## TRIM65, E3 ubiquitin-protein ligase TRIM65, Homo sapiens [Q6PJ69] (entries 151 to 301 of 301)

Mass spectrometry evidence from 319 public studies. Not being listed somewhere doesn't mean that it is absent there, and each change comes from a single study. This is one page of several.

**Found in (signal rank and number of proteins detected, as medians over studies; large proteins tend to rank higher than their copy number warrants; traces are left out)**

• OV81.2 cells: rank 4300 of 7200 (1 study)
• HT-29 cells: rank 4400 of 7500 (3 studies, 3000 to 6200)
• PANC-1 cells: rank 4700 of 8200 (2 studies, 4600 to 4700)
• NALM-6 cells: rank 4600 of 8100 (1 study)
• cerebral organoids: rank 4200 of 6800 (2 studies, 3300 to 5200)
• endothelial colony forming cells: rank 4700 of 8300 (1 study)
• D283 Med cells: rank 5000 of 9600 (1 study)
• BLM cells: rank 4500 of 7700 (1 study)
• SaOS-2 cells: rank 4300 of 7000 (1 study)
• telencephalic organoids: rank 4000 of 5900 (1 study)
• embryonic stem cells: rank 4900 of 9000 (3 studies, 4700 to 5500)
• peripheral blood AML blasts: rank 3900 of 5500 (1 study)
• BT-549 cells: rank 4500 of 7500 (1 study)
• U2OS cells: rank 4900 of 8700 (3 studies, 4400 to 6600)
• LPS141 cells: rank 4700 of 8200 (1 study)
• VCaP cells: rank 4400 of 7100 (1 study)
• SET-2 cells: rank 4000 of 5900 (1 study)
• GAMG cells: rank 4500 of 7400 (1 study)
• SW1463 cells: rank 4900 of 8600 (1 study)
• SH-SY5Y cells: rank 4800 of 8000 (8 studies, middle half 4400 to 5100)
• HepG2 cells: rank 4900 of 8400 (2 studies, 4500 to 5400)
• T-REx-293 cells: rank 5100 of 8900 (1 study)
• brain endothelial cells: rank 4900 of 8500 (1 study)
• JJN-3 cells: rank 5000 of 8400 (1 study)
• MEL202 R625G-DEG cells: rank 4800 of 7900 (1 study)
• trophectoderm-like cells: rank 5100 of 8600 (1 study)
• NCI-H1975 cells: rank 4900 of 7900 (1 study)
• 22Rv1 cells: rank 4700 of 7300 (1 study)
• medulloblastoma: rank 4900 of 8200 (1 study)
• jejunal mucosa: rank 4400 of 6400 (1 study)
• OVCAR-3 cells: rank 5100 of 8700 (2 studies, 4600 to 5500)
• embryoid bodies: rank 4700 of 7200 (1 study)
• colorectal tumor: rank 5500 of 10000 (1 study)
• blood outgrowth endothelial cells: rank 5000 of 8300 (1 study)
• medulloblastoma tumor: rank 5000 of 8300 (1 study)
• placenta barrier model: rank 4600 of 7000 (1 study)
• fibroblasts: rank 4700 of 7300 (1 study)
• U-87 MG cells: rank 4900 of 7900 (2 studies, 4300 to 5500)
• melanoma cells: rank 4800 of 7400 (1 study)
• A549 cells (Homo sapiens with Influenza A virus): rank 5200 of 8800 (2 studies)
• prostate cancer organoids: rank 4700 of 7100 (1 study)
• EA.hy926 cells: rank 4900 of 7900 (2 studies, 4100 to 5800)
• THP-1 macrophages: rank 4700 of 7100 (1 study)
• skin organoid epidermis: rank 4700 of 7100 (1 study)
• cancer cell lines: rank 4800 of 7300 (1 study)
• fibroblasts (Homo sapiens with Murine respirovirus): rank 4800 of 7300 (1 study)
• head and neck squamous cell carcinoma tumor: rank 5400 of 9200 (1 study)
• aortic endothelial cells: rank 5300 of 8600 (1 study)
• organotypic epidermis: rank 4600 of 6700 (1 study)
• THP-1 macrophages (Homo sapiens with Vaccinia virus): rank 4800 of 7200 (1 study)
• SW1990 cells: rank 4800 of 7000 (1 study)
• ovarian tumor: rank 5400 of 8900 (1 study)
• AsPC-1 cells: rank 4700 of 6700 (1 study)
• NCI-H929 cells: rank 5300 of 8500 (1 study)
• NCI-H660 cells: rank 5600 of 9500 (1 study)
• induced neurons: rank 5000 of 7600 (1 study)
• HaCaT cells: rank 5500 of 9000 (2 studies, 5300 to 5700)
• colon organoids: rank 5000 of 7500 (1 study)
• A2780 cells: rank 5000 of 7600 (2 studies, 4800 to 5300)
• liver endothelial cells: rank 5400 of 8400 (1 study)
• SNU-C5 cells: rank 5300 of 8000 (1 study)
• foreskin fibroblasts: rank 5700 of 9000 (1 study)
• SNU-C5 cells (Homo sapiens with Escherichia coli): rank 5900 of 9100 (1 study)
• COR-L24 cells: rank 5800 of 8500 (1 study)
• iPSC-derived macrophages: rank 6200 of 9100 (1 study)

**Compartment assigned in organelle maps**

• cytosol: U2OS cells, HEK293 cells, SGBS preadipocytes, A549 cells

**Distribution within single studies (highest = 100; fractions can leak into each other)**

• autonomic ganglia cancer cell lines 100, haematopoietic and lymphoid cancer cell lines 57, biliary tract cancer cell lines 41, pleura cancer cell lines 39, down to upper aerodigestive tract cancer cell lines 18
• MDA-MB-157 cells 100, HCC1143 cells 97, T47D cells 92, HCC38 cells 61, down to BT-20 cells 40
• HCC2157 cells 100, HCC1599 cells 77, SUM185PE cells 49, MDA-MB-468 cells 46, down to MDA-MB-231 cells 29
• induced pluripotent stem cells 100, HT-29 cells 48, RKO cells 32
• Kasumi-1 cells 100, ME-1 cells 88, HL-60 cells 82, EOL-1 cells 71, down to NB4 cells 20
• A375 cells 100, SH-4 cells 45, SK-MEL-1 cells 35, G-361 cells 31, down to SK-MEL-3 cells 27
• KYSE-270 cells 100, COR-L24 cells 44, SU.86.86 cells 14, TT cells 6
• SK-N-AS cells 100, HEK293T cells 63, Jurkat cells 49, CAL-33 cells 23
• Jurkat cells 100, K562 cells 67, A431 cells 57, SK-MEL-147 cells 46, down to NCI-H2030 cells 18

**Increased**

• colon tissue from colorectal cancer patients | colorectal cancer tumor vs adjacent normal tissue | 1.6× (n=45)
• cultured human cells (FamC set) | Torin vs DMSO | 1.3× (n=4)
• crude chromatin fraction of human HEK293 cells | heat shock vs control | 5.7× (n=3)
• crude chromatin fraction of human HEK293 cells | heat shock followed by recovery vs control | 4.6× (n=3)
• human HEK293 Flp-In T-REx cells | ATP5MG-tFT vs ILE-Deg-tFT expression | 1.8× (n=4)
• human KOLF2.1J iPSCs differentiated into neurons in culture | day 28 of neuronal differentiation vs undifferentiated iPSCs | 2.7× (n=5)
• human PC3 prostate cancer cells vs human RWPE-1 benign prostate epithelial cells | PC3 prostate cancer cells vs benign RWPE-1 cells, both in MEM | 2× (n=3)
• human SW620 colorectal adenocarcinoma cells vs human SW480 colorectal adenocarcinoma cells | SW620 vs SW480 cells | 1.4× (n=3)

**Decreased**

• BRAF-inhibitor-resistant human A375R melanoma cells selected with PLX4032 vs human A375 melanoma cells | BRAF-inhibitor-resistant A375R vs parental A375, both DMSO-treated | 1.7× (n=4)
• human A549 cells | NS1 G184R vs NS1 G184 virus (dsRNA-binding mutant, F103/M106 background) | 1.6× (n=6)
• primary B cells isolated from human peripheral blood and cultured | EBV infection (2 days) vs uninfected | 1.4× (n=3)
• primary B cells isolated from human peripheral blood and cultured | EBV infection (7 days) vs uninfected | 1.5× (n=3)
• primary B cells isolated from human peripheral blood and cultured | EBV infection (14 days) vs uninfected | 1.9× (n=3)
• primary B cells isolated from human peripheral blood and cultured | EBV infection (28 days) vs uninfected | 2.1× (n=3)
• primary normal human bronchial epithelial cells (NHBE) grown in culture | SARS-CoV infection vs mock, both vehicle-treated | 1.6× (n=6)
• 10-week cortical organoids differentiated from human induced pluripotent stem cells vs human induced pluripotent stem cells (UCLiOO017-A-1 line) | cortical organoids (IDMA medium) vs undifferentiated iPSCs | quantified only in iPSC (n=3)
• cultured human cells | covalent PIN1 inhibitor CL41 vs DMSO | 1.7× (n=2)
• cultured human cells | covalent PIN1 inhibitor CL71 vs DMSO | 1.4× (n=2)
• embryoid bodies differentiated from human HS980 embryonic stem cells vs human HS980 embryonic stem cells | embryoid body differentiation vs undifferentiated stem cells | 1.3× (n=3)
• human HCT116 cells | indisulam (24 h) vs DMSO | 1.5× (n=6)
• human FreeStyle 293-F (HEK293) suspension cells | AAV5 triple transfection (72 h) vs mock transfection | 2.2× (n=3)
• human HEK293T cells | chronic heat stress 39 °C for 1 day vs 37 °C, wild type | 2.1× (n=3)
• human HEK293T cells | chronic heat stress 39 °C for 4 days vs 37 °C, wild type | 1.6× (n=3)
• human HEK293T cells | chronic heat stress 39 °C for 1 day vs 37 °C, Hsp90α knockout | 1.7× (n=3)
• human HEK293T cells | chronic heat stress 39 °C for 4 days vs 37 °C, Hsp90α knockout | 2.3× (n=3)
• human HEK293T cells | chronic heat stress 39 °C for 4 days vs 37 °C, Hsp90β knockout | 1.7× (n=3)
• human HEK293T cells | MG132 vs DMSO in complete medium | 3.4× (n=4)
• human HEK293T cells | MG132 vs DMSO in cysteine-free medium | 2.9× (n=4)
• proliferative early-passage human IMR90 lung fibroblasts | Inflachromene (5 days) vs untreated | 1.9× (n=3)
• proliferative early-passage human IMR90 lung fibroblasts | DMAG-17 (3 days) vs untreated | 2.7× (n=3)
• induced hepatocytes differentiated from human iPSCs in culture vs human induced pluripotent stem cells | induced hepatocytes vs iPSCs, both control | 3.6× (n=5)
• human hiPSC-derived Ngn2-induced neurons vs human hiPSCs | Ngn2-induced neurons (18 days) vs hiPSCs | 13× (n=2)
• H9 human embryonic stem cells differentiating into induced neurons by NGN2 induction | day 6 vs day 0 of neuronal differentiation | 1.3× (n=2)
• H9 human embryonic stem cells differentiating into induced neurons by NGN2 induction | day 8 vs day 0 of neuronal differentiation | 1.9× (n=2)
• H9 human embryonic stem cells differentiating into induced neurons by NGN2 induction | day 10 vs day 0 of neuronal differentiation | 2.1× (n=2)
• H9 human embryonic stem cells differentiating into induced neurons by NGN2 induction | day 12 vs day 0 of neuronal differentiation | 2× (n=2)
• human iPSC-derived cells carrying doxycycline-inducible NGN2, cultured feeder-free | day 7 of neuronal induction vs undifferentiated iPSCs | 1.9× (n=3)
• human iPSC-derived cells carrying doxycycline-inducible NGN2, cultured feeder-free | day 14 of neuronal induction vs undifferentiated iPSCs | 2.1× (n=3)
• human induced pluripotent stem cells differentiated into keratinocytes in culture | day 17 of differentiation vs day 0 | 1.9× (n=5)
• human KOLF2.1J iPSCs differentiated into neurons in culture | day 7 of neuronal differentiation vs undifferentiated iPSCs | 2× (n=5)
• human NGN3-inducible iPSC-derived neurons (NGN3m line) differentiated in culture | day 3 vs day 0 of doxycycline-induced NGN3 differentiation | quantified only in Day 0 (n=3)
• human NGN3-inducible iPSC-derived neurons (NGN3m line) differentiated in culture | day 5 vs day 0 of doxycycline-induced NGN3 differentiation | quantified only in Day 0 (n=3)
• human Ff-I01 iPSCs differentiated into hepatocyte-like cells in 2D culture | day 7 of differentiation vs day 0 iPSCs | 1.6× (n=3)
• human Ff-I01 iPSCs differentiated into hepatocyte-like cells in 2D culture | day 9 of differentiation vs day 0 iPSCs | 1.9× (n=3)
• human Ff-I01 iPSCs differentiated into hepatocyte-like cells in 2D culture | day 11 of differentiation vs day 0 iPSCs | 2.7× (n=3)
• human Ff-I01 iPSCs differentiated into hepatocyte-like cells in 2D culture | day 13 of differentiation vs day 0 iPSCs | 3.2× (n=3); this study has 2 more such comparisons
• human jejunal enteroids derived from adult stem cells | apical-out suspension culture vs Matrigel culture, both in differentiation medium for 6 days | 3.4× (n=4)
• human MCF7 breast cancer cells | long-term estrogen-deprived (LTED) vs parental, both serum-starved and unstimulated | 1.7× (n=3)
• human MDA-MB-231 breast cancer cells | palbociclib (7 days) vs DMSO, in serum-containing medium | 1.9× (n=2)
• human MDA-MB-231 breast cancer cells | palbociclib (7 days) vs DMSO, serum-free medium for the last 24 h | 1.6× (n=3)
• human MDA-MB-231 breast cancer cells | WEHI-092 (6 h) vs DMSO | 2× (n=5)
• in vitro polarized macrophages derived from blood monocytes of healthy donors | M1 polarization (LPS + IFN-gamma) vs M2 polarization (IL-4 + IL-13) | 1.8× (n=3)
• human PANC-1 pancreatic cancer cells | RMC-7977 (168 h) vs DMSO | 1.7× (n=3)
• in vitro differentiated human SGBS adipocytes | 10 µM TCBPA vs DMSO (8 days) | 1.5× (n=4)
• human SH-SY5Y neuroblastoma cells | differentiated vs undifferentiated, wild type | 1.8× (n=3)
• human SKBR3 cells | 10-fold excess cysteine vs complete medium (24 h) | 2.4× (n=3)
• human SKOV3-IP1 ovarian cancer cells | 500 nM decitabine vs untreated | 2.3× (n=3)
• human SUM159 breast cancer cells | MZ1-resistant vs parental | 2.8× (n=4)
• human naive pluripotent stem cells differentiated in 2D culture toward trophectoderm | 2% DMSO vs N2B27 medium without DMSO | 1.5×
• human U1 promonocytic cells latently infected with HIV-1 | prostratin vs untreated | 1.4× (n=3)
• human U251 glioblastoma cells | 10 µM L41 (72 h) vs untreated | 1.6× (n=3)
• human U251 glioblastoma cells under continuous temozolomide treatment | temozolomide for 6 days vs untreated | 1.8× (n=5)
• human U251 glioblastoma cells under continuous temozolomide treatment | temozolomide for 10 days vs untreated | 1.5× (n=5)

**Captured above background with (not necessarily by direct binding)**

• GlcNAz click-chemistry pull-downs from human HEK293T cells | GlcNAz labeling vs no GlcNAz | 5.8× (n=3)
• RNA-binding protein pull-downs from human Jurkat T cells co-incubated with EVs from RBE cells | EV RNA-tagged pull-down vs control, 3 h co-incubation | 4.7× (n=3)
• RNA-binding protein pull-downs from human Jurkat T cells co-incubated with EVs from RBE cells | EV RNA-tagged pull-down vs control, 5 h co-incubation | 5× (n=3)
• ChIP pull-downs of crosslinked chromatin from human Jurkat cells | MYB ChIP vs IgG ChIP, both DMSO-treated | 2.8× (n=4)
• ChIP pull-downs of crosslinked chromatin from human Jurkat cells | MYB ChIP vs IgG ChIP, both dTAG-treated | 3.3× (n=4)

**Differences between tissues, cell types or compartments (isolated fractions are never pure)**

• Homo sapiens CD4+ T cells | nucleus vs cytosol, resting cells | 3.3× lower (n=3)
• Homo sapiens CD4+ T cells | membrane/organelle fraction vs cytosol, resting cells | 2.6× lower (n=3)
• Homo sapiens HEK293F cells | nuclear fraction vs cytoplasmic fraction | 1.6× higher (n=4)
• Homo sapiens | HT-29 cells vs iPSCs | 2× lower (n=3)
• Homo sapiens | hiPS cells vs HEK293 cells, both carrying inducible KRAB-dCas9 | 3.6× lower (n=3)
• Homo sapiens | liver sinusoidal endothelial cells vs hepatocytes | 6.1× higher (n=3)
• Homo sapiens | RKO cells vs iPSCs | 3.1× lower (n=3)
• Homo sapiens | whole adipose tissue vs stromal vascular fraction | 1.7× lower (n=7)